Sorbs2 – Sorbin and SH3 domain-containing protein 2 in Rattus norvegicus [O35413]

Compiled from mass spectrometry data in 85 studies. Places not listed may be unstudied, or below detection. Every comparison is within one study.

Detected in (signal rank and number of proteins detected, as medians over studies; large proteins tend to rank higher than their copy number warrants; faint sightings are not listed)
atrial cardiomyocytes [rank 100 of 4400 (1 study)]
cardiomyocytes [rank 95 of 3500 (4 studies, 61 to 500)]
cardiomyocyte-neuron co-culture [rank 140 of 2500 (1 study)]
spleen [rank 200 of 2600 (1 study)]
heart ventricle [rank 240 of 2100 (1 study)]
primitive heart tube [rank 490 of 7100 (1 study)]
heart left ventricle [rank 390 of 3300 (5 studies, 280 to 860)]
heart [rank 330 of 2100 (14 studies, middle half 250 to 430)]
colon [rank 310 of 1800 (1 study)]
visual cortex [rank 330 of 1900 (1 study)]
left atrium [rank 580 of 5600 (1 study)]
right atrium [rank 600 of 5700 (1 study)]
lateral septum [rank 500 of 3800 (1 study)]
Sertoli cells [rank 560 of 4400 (1 study)]
right ventricle [rank 480 of 3200 (2 studies, 240 to 710)]
medial prefrontal cortex [rank 610 of 4500 (1 study)]
submandibular gland [rank 780 of 4700 (1 study)]
left ventricle [rank 860 of 5400 (1 study)]
RCS cells [rank 690 of 3400 (1 study)]
bone marrow mesenchymal stromal cells [rank 1100 of 7300 (1 study)]
neurointermediate lobe of pituitary [rank 1200 of 7400 (2 studies, 940 to 1500)]
medial amygdala [rank 970 of 4500 (1 study)]
liver microtissues [rank 450 of 880 (1 study)]
neocortex [rank 900 of 3300 (1 study)]
glomerulus [rank 1400 of 6200 (1 study)]
skin [rank 490 of 780 (1 study)]
INS-1E cells [rank 2000 of 10000 (1 study)]
brain [rank 1200 of 3600 (4 studies, 540 to 1700)]
cerebral cortex [rank 1200 of 3900 (1 study)]
hippocampus [rank 1400 of 4800 (7 studies, 830 to 2000)]
cardiac fibroblasts [rank 1100 of 2800 (1 study)]
frontal cortex [rank 1600 of 5800 (2 studies, 500 to 2700)]
liver [rank 1200 of 3300 (12 studies, middle half 1000 to 1400)]
kidney [rank 1700 of 5100 (5 studies, 790 to 2500)]
INS-1 832/13 cells [rank 1400 of 3200 (1 study)]
biotube graft [rank 970 of 1600 (1 study)]
spinal cord [rank 1800 of 5500 (4 studies, 970 to 3500)]
INS-1 cells [rank 1800 of 5000 (1 study)]
prostate [rank 1600 of 3900 (1 study)]
skeletal muscle [rank 1300 of 2600 (2 studies, 670 to 2000)]
testis [rank 1400 of 2900 (3 studies, 940 to 3100)]
nucleus accumbens [rank 2300 of 5900 (2 studies, 1500 to 3000)]
cochlea [rank 1400 of 2000 (1 study)]
trigeminal ganglion [rank 2300 of 4800 (1 study)]
kidney tubules [rank 2700 of 5900 (1 study)]
cerebellum molecular layer [rank 2900 of 5100 (1 study)]
lung [rank 3100 of 5100 (3 studies, 870 to 3200)]

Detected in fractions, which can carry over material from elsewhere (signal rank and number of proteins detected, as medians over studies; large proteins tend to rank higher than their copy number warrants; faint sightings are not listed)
INS-1E cells, nucleus [rank 370 of 9300 (1 study)]
frontal cortex, synaptosomes [rank 460 of 6700 (1 study)]
cultured neurons, membranes [rank 690 of 2300 (1 study)]
INS-1E cells, cytoplasm [rank 2000 of 6800 (1 study)]

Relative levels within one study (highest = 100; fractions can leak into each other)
heart 100, spleen 47, brain 23, liver 19, down to lung 8
fractions of INS-1E cells: nucleus 100, whole 8, cytoplasm 7, membranes 3

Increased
myocardial infarction vs sham operation, 15 days after operation [heart tissue of rats]: 1.6× (n=3)
15 days vs day of myocardial infarction, untreated [heart tissue of rats]: 3.3× (n=3)

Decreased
TNBS-induced ulcerative colitis vs untreated control [colon tissue of rats]: 1.5× (n=3)
Tbx18 transduction vs GFP transduction [neonatal rat ventricular myocytes in culture]: 1.9× (n=5)

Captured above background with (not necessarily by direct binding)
wild-type 14-3-3 pull-down vs K49E mutant 14-3-3 pull-down, both with vehicle [GST-14-3-3 epsilon pull-downs from cortical neuron lysate of embryonic rats]: quantified only in WT vehicle (n=3)

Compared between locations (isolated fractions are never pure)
outer fraction vs inner fraction [decellularized extracellular matrix from adult Sprague-Dawley rat adrenal cortex]: 1.9× lower (n=6)
cardiac fibroblasts vs cardiomyocytes [Rattus norvegicus]: 3.6× lower (n=3)
defect callus with scaffold vs contralateral bone, diabetic rats, 21 days [femoral bone tissue of rats]: 1.3× higher (n=4)
membrane fraction vs total lysate [Rattus norvegicus INS-1E cells]: 3.6× lower (n=3)
nucleus vs total lysate [Rattus norvegicus INS-1E cells]: 11× higher (n=3)
kidney vs liver [Rattus norvegicus]: 1.7× lower (n=3)
tubules vs glomeruli, after ex vivo perifusion [Rattus norvegicus]: 4× lower (n=3)
left atrium vs left ventricle [heart tissue of rats]: 1.5× higher (n=3)
lung vs kidney [Rattus norvegicus]: 1.6× lower (n=4)
skeletal muscle vs heart [Rattus norvegicus]: 6.4× lower (n=8, technical repeats)
testis vs liver [Rattus norvegicus]: 2.3× lower (n=3)

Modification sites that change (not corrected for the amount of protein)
S130 phosphorylation (O35413): thapsigargin vs untreated [differentiated rat L6 myotubes]: 5.5× higher (n=4)
S354 phosphorylation (O35413): DNP vs untreated [differentiated rat L6 myotubes]: 2× higher (n=4)
S393 phosphorylation (O35413): hyperosmotic stress vs untreated [differentiated rat L6 myotubes]: 2.7× lower (n=3)
S397 phosphorylation (O35413): hyperosmotic stress vs untreated [differentiated rat L6 myotubes]: 2.6× lower (n=3)